## PJA1 (E3 ubiquitin-protein ligase Praja-1), Homo sapiens

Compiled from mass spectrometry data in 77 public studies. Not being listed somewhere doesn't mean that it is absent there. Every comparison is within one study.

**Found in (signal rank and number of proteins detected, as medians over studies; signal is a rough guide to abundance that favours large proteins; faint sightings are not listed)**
- telencephalic organoids — #1800 of 5900 (1 study)
- cerebral organoids — #3000 of 7200 (4 studies, 1600 to 4700)
- neurons — #3200 of 5800 (1 study)
- midbrain organoids — #3400 of 6300 (1 study)
- double-positive cells — #3300 of 5800 (1 study)
- neural progenitor cells — #3400 of 5700 (1 study)
- iPSC-derived neuronal cells — #3900 of 7600 (1 study)
- HAP1 cells — #4100 of 7800 (4 studies, 3300 to 4600)
- brain organoids (Homo sapiens with Oropouche virus) — #3500 of 5200 (1 study)
- hippocampal graft (Homo sapiens with Mus musculus) — #4200 of 7600 (1 study)
- U2OS cells — #4200 of 7400 (1 study)
- iPSC-derived neural cells — #4500 of 8300 (1 study)
- trophectoderm-like cells — #4700 of 8600 (1 study)
- mesenchymal stem cells — #4200 of 6800 (1 study)
- foreskin fibroblasts — #4400 of 7200 (1 study)
- induced pluripotent stem cells — #4700 of 7800 (5 studies, 2800 to 5600)
- HEK293T cells — #4800 of 8100 (5 studies, 2200 to 5100)
- induced neurons — #4900 of 7800 (2 studies, 4000 to 5800)
- iPSC-derived retinal pigment epithelium — #4900 of 7600 (1 study)
- exocrine pancreas — #4600 of 6700 (1 study)
- A-498 cells — #4800 of 7400 (1 study)
- Mast97 cells — #5300 of 8700 (1 study)
- embryoid bodies — #4900 of 7200 (1 study)
- embryonic stem cells — #5500 of 9300 (2 studies, 5300 to 5800)
- Calu-3 cells (Homo sapiens with Severe acute respiratory syndrome coronavirus 2) — #5000 of 7400 (1 study)
- SW480 cells — #5500 of 7900 (1 study)
- iPSC-derived cardiomyocytes — #6500 of 11000 (1 study)
- KCNR cells — #5800 of 8700 (1 study)
- SH-SY5Y cells — #6000 of 9000 (2 studies)
- PSN1 cells — #6100 of 8900 (1 study)

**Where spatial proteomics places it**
- cytosol, including cytoskeleton — HCC827 cells, NCI-H322 cells
- cytosol — U2OS cells, HEK293 cells

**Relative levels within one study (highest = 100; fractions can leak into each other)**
- HCC1187 cells 100, HCC1937 cells 61, HCC1954 cells 55, HCC1569 cells 53, down to MCF7 cells 27
- MDA-MB-157 cells 100, HCC1143 cells 74, BT-20 cells 66, SUM149PT cells 62, down to MCF7 cells 47
- HCC1937 cells 100, MDA-MB-468 cells 54, MDA-MB-231 cells 39, BT-549 cells 37, down to HCC1599 cells 22
- embryoid bodies 100, embryonic stem cells 82, foreskin fibroblasts 45
- TANOUE cells 100, REH cells 83, COG-LL-402h cells 76, RCH-ACV cells 69, down to ALL-SIL cells 16
- fractions of HEK293T cells: SEC61b-positive ER membrane vesicles 100, microsomes 47, whole 30

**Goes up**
- choroid plexus organoids grown from a human stem cell line | 1% O2 for 24 h then 24 h normoxia vs healthy normoxia | 2.3-fold (n=9)
- human neural stem cells differentiated in culture for 14 days vs human neural stem cells in culture | 14 days of differentiation (PBS) vs undifferentiated | 1.7-fold (n=3)
- left ventricular myocardium of adult women | non-peripartum cardiomyopathy vs healthy donors | 1.4-fold (n=4)
- human HEK293T cells | chronic heat stress 39 °C for 4 days vs 37 °C, wild type | 1.6-fold (n=3)
- proliferative early-passage human IMR90 lung fibroblasts | serum starvation (0.01% FBS, 1 day) vs complete medium | 1.5-fold (n=3)
- human ReNcell neural stem cells differentiated into neurons | day 3 vs day 0 of neuronal induction, 2D culture | 4-fold (n=2)
- human ReNcell neural stem cells differentiated into neurons | day 8 vs day 0 of neuronal induction, 2D culture | 4-fold (n=2)
- human ReNcell neural stem cells differentiated into neurons | day 18 vs day 0 of neuronal induction, 2D culture | 1.7-fold (n=2)
- human ReNcell neural stem cells differentiated into neurons | day 3 vs day 0 of neuronal induction, 3D culture | 2.2-fold (n=2)
- human SW1222 colorectal cancer cells | acidic pH 6.4 vs pH 7.4, both in hypoxia | 2.5-fold (n=3)

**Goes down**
- human A549 cells | influenza A virus infection (18 h) vs mock | quantified only in mock (n=3)
- brain organoids derived from human induced pluripotent stem cells | prototypic OROV BeAn infection vs mock | 5.6-fold (n=3)
- brain organoids derived from human induced pluripotent stem cells | novel reassortant OROV infection vs mock | 6.4-fold (n=3)
- human Calu-3 lung adenocarcinoma cells | ancestral SARS-CoV-2 (3 days) vs not infected | 1.4-fold (n=3)
- human Calu-3 lung adenocarcinoma cells | alpha variant SARS-CoV-2 (3 days) vs not infected | 1.5-fold (n=3)
- human Calu-3 lung adenocarcinoma cells | ancestral SARS-CoV-2 (7 days) vs not infected | 1.3-fold (n=3)
- human Calu-3 lung adenocarcinoma cells | alpha variant SARS-CoV-2 (7 days) vs not infected | 1.5-fold (n=3)
- human HMC3 microglial cells | narciclasine (24 h) vs DMSO | 2.5-fold (n=3)
- human HMC3 microglial cells | Torin2 (24 h) vs DMSO | 3.1-fold (n=3)
- NP-40-soluble fraction of human IMR90 lung fibroblasts | replicative senescent vs proliferative, both ATP-supplemented | 2.1-fold (n=4)
- human IMR90 lung fibroblasts | replicative senescence vs proliferative | 1.7-fold (n=4)
- human IMR90 lung fibroblasts | replicative senescence vs proliferative, both treated with 8 uM Bortezomib for 4 h | 1.8-fold (n=4)
- H9 human embryonic stem cells differentiating into induced neurons by NGN2 induction | day 1 vs day 0 of neuronal differentiation | 1.8-fold (n=2)
- H9 human embryonic stem cells differentiating into induced neurons by NGN2 induction | day 2 vs day 0 of neuronal differentiation | 1.4-fold (n=2)
- H9 human embryonic stem cells differentiating into induced neurons by NGN2 induction | day 4 vs day 0 of neuronal differentiation | 1.6-fold (n=2)
- H9 human embryonic stem cells differentiating into induced neurons by NGN2 induction | day 6 vs day 0 of neuronal differentiation | 1.9-fold (n=2); this study has 5 more such comparisons
- human iPSC-derived cells carrying doxycycline-inducible NGN2, cultured feeder-free | day 14 of neuronal induction vs undifferentiated iPSCs | 3-fold (n=3)
- human iPSC-derived cardiomyocytes | day 60 vs day 5 of maturation, wild type | quantified only in WT day 5 (n=3)
- human KOLF2.1J iPSCs differentiated into neurons in culture | day 3 of neuronal differentiation vs undifferentiated iPSCs | 1.9-fold (n=5)
- human KOLF2.1J iPSCs differentiated into neurons in culture | day 7 of neuronal differentiation vs undifferentiated iPSCs | 2.5-fold (n=5)
- human iPSC-derived (KOLF2.1J) neurons differentiated for 21 days | H1N1 (MOI 5, 48 h) vs mock infection | 3-fold (n=3)
- human iPSC-derived (KOLF2.1J) neurons differentiated for 21 days | H1N1 (MOI 5, 5 days) vs mock infection | 3.2-fold (n=3)
- human Ff-I01 iPSCs differentiated into hepatocyte-like cells in 2D culture | day 7 of differentiation vs day 0 iPSCs | 1.8-fold (n=3)
- human MDA-MB-231 breast cancer cells | WEHI-092 (10 µM, 24 h) vs DMSO | 2.5-fold (n=5)
- human MDA-MB-231 breast cancer cells | WEHI-092 (6 h) vs DMSO | 2.6-fold (n=5)
- human MDA-MB-231 breast cancer cells | WEHI-092 (24 h) vs DMSO | 2.5-fold (n=5)
- human NCI-H1944 lung adenocarcinoma cells | IFN-γ (24 h) vs no IFN-γ, both with negative control siRNA | 1.3-fold (n=3)
- human NCI-H1944 lung adenocarcinoma cells | IFN-γ (24 h) vs no IFN-γ, both with PTP4A1 siRNA | 1.4-fold (n=3)
- in vitro differentiated human SGBS adipocytes | 10 µM TBBPA vs DMSO (8 days) | 1.8-fold (n=4)
- human SW620 colorectal adenocarcinoma cells vs human SW480 colorectal adenocarcinoma cells | SW620 vs SW480 cells | 1.3-fold (n=3)
- human U251 glioblastoma cells under continuous temozolomide treatment | temozolomide for 21 days vs untreated | 1.9-fold (n=5)

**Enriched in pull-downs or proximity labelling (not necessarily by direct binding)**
- anti-FLAG pull-downs from human 293FT cells | FLAG-SPSB1 pull-down vs empty vector pull-down | quantified only in SPSB1 bait (n=4)
- APEX2 proximity-labelling streptavidin pull-downs from human HEK293 Flp-In T-REx cells | APEX2-ULK1 vs APEX2 alone, both with non-targeting siRNA | 8.4-fold (n=3)
- anti-GFP pull-downs from human HEK293 cells | GFP-NRBP1 pull-down vs wild-type cells (no GFP), untreated | 2.5-fold (n=5, technical repeats)
- anti-GFP pull-downs from human HEK293 cells | GFP-NRBP1 pull-down vs wild-type cells (no GFP), both treated with 0.5 M sorbitol for 30 min | 3.5-fold (n=5, technical repeats)
- Strep-Tactin pull-downs from human HEK293T cell lysate | ubiquitin pull-down vs empty beads | quantified only in ubiquitin (n=3)
- streptavidin pull-downs of biotinylated proteins from human HEK-293T cells transduced with lentiviral constructs | TurboID::SQSTM1 pull-down vs TurboID alone | 2.5-fold (n=4)

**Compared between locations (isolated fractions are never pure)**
- Homo sapiens | foreskin fibroblasts vs HS980 embryonic stem cells | 1.8-fold lower (n=3)

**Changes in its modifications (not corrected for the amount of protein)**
- K150 acetylation (Q8NG27): human HAP1 cells | HDAC3 knockout with catalytically inactive HDAC3 vs wild type | 1.5-fold higher (n=3)
- K156 acetylation (Q8NG27): human HAP1 cells | HDAC3 knockout with catalytically inactive HDAC3 vs wild type | 1.7-fold higher (n=3)
- K212 acetylation (Q8NG27): human HAP1 cells | HDAC3 knockout with catalytically inactive HDAC3 vs wild type | 1.5-fold higher (n=3)
- K270 acetylation (Q8NG27): human HAP1 cells | HDAC3 knockout with catalytically inactive HDAC3 vs wild type | 1.4-fold higher (n=3)
- S202 phosphorylation (Q8NG27): human ML-1 cells | 10% serum (10 min) vs untreated | 140-fold lower (n=4)
- S265 phosphorylation (Q8NG27): human BL-2 Burkitt lymphoma cells | 30 min anti-IgM stimulation vs unstimulated, both with DMSO solvent | 2.1-fold higher (n=2)
- S265 phosphorylation (Q8NG27): human BT-474 cells | 10% serum (10 min) vs untreated | 2.2-fold higher (n=4)
- S265 phosphorylation (Q8NG27): human D425 medulloblastoma cells | bFGF (50 ng/ml, 5 min) vs PBS, both with DMSO pretreatment | 2-fold higher (n=3)
- S265 phosphorylation (Q8NG27): human D425 medulloblastoma cells | bFGF (50 ng/ml, 5 min) vs PBS, both with Prostetin pretreatment | 2.1-fold higher (n=3)
- S265 phosphorylation (Q8NG27): human HaCaT cells | 10% serum (10 min) vs untreated | 4.4-fold higher (n=4)
- S265 phosphorylation (Q8NG27): human SH-SY5Y neuroblastoma cells, serum-starved for 4 h | insulin (10 nM, 15 min) vs unstimulated | 2.1-fold higher (n=5)
- S265 phosphorylation (Q8NG27): human SH-SY5Y neuroblastoma cells, serum-starved for 4 h | 1Ins analog (10 nM, 15 min) vs unstimulated | 2.2-fold higher (n=6)
- S265 phosphorylation (Q8NG27): human WM239a melanoma cells stably transfected with empty vector | 100 nM trametinib (2 h) vs DMSO | 11-fold lower (n=4)
- S387 phosphorylation (Q8NG27): human BL-2 Burkitt lymphoma cells | 30 min anti-IgM stimulation vs unstimulated, both with DMSO solvent | 1.4-fold higher (n=2)
- S387 phosphorylation (Q8NG27): human HepG2 cells | 10% serum (10 min) vs untreated | 240-fold higher (n=4)
- S68 phosphorylation (Q8NG27): differentiated human SGBS adipocytes at day 12 vs human SGBS preadipocytes | differentiated adipocytes (solvent) vs preadipocytes | 39-fold lower (n=4)
- S70 phosphorylation (Q8NG27): human 5637 bladder cancer cells | hypoxia and glucose deprivation vs normoxia and glucose-replete | 3.6-fold lower (n=3)
- S70 phosphorylation (Q8NG27): human coronary artery endothelial cells in culture | VEGFA (5 min) vs untreated | 11-fold lower (n=4)
- S70 phosphorylation (Q8NG27): differentiated human SGBS adipocytes at day 12 vs human SGBS preadipocytes | differentiated adipocytes (solvent) vs preadipocytes | 42-fold lower (n=4)
- S70 phosphorylation (Q8NG27): human pluripotent stem cells differentiating into cerebral organoids | 1 day vs 0 min of differentiation | 1.3-fold lower (n=4)
- T277 phosphorylation (Q8NG27): human 5637 bladder cancer cells | hypoxia and glucose deprivation vs normoxia and glucose-replete | 2.1-fold lower (n=3)
- T277 phosphorylation (Q8NG27): human MCF7 breast cancer cells | tamoxifen-resistant (TAMR) vs parental, both serum-starved and unstimulated | 7-fold lower (n=3)
- T277 phosphorylation (Q8NG27): human OE19 oesophageal adenocarcinoma cells | lapatinib (24 h) vs DMSO | 1.7-fold higher (n=3)
- T277 phosphorylation (Q8NG27): human RPE-1 retinal pigment epithelial cells | DYRK1A(WT)-SFB overexpression vs parental | 1.5-fold higher (n=4)
- T277 phosphorylation (Q8NG27): human RPE-1 retinal pigment epithelial cells | kinase-dead DYRK1A(K188R)-SFB vs wild-type DYRK1A-SFB overexpression | 1.5-fold lower (n=4)